# C2 domain-containing protein (TCDM_11424) in Trypanosoma cruzi

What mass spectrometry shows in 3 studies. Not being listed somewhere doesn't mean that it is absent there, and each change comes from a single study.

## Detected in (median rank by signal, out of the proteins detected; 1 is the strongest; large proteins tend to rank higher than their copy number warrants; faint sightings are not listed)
cultured cells (Trypanosoma cruzi with Rattus norvegicus) | #130 of 3100 (1 study)
cultured cells | #280 of 3200 (3 studies, 230 to 1200)
cultured cells | #1200 of 1900 (1 study)

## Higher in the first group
metacyclic trypomastigotes vs epimastigotes — Trypanosoma cruzi Sylvio X10 metacyclic trypomastigotes purified from culture vs Trypanosoma cruzi Sylvio X10 epimastigotes from axenic culture — 1.8x (n=4)
amastigotes vs epimastigotes — Trypanosoma cruzi Sylvio X10 amastigotes purified from infected H9-C2 cardiomyocyte cultures vs Trypanosoma cruzi Sylvio X10 epimastigotes from axenic culture — 1.5x (n=4)
cell-derived trypomastigotes vs epimastigotes — Trypanosoma cruzi Sylvio X10 cell culture-derived trypomastigotes from infected H9-C2 cardiomyocyte cultures vs Trypanosoma cruzi Sylvio X10 epimastigotes from axenic culture — 1.6x (n=4)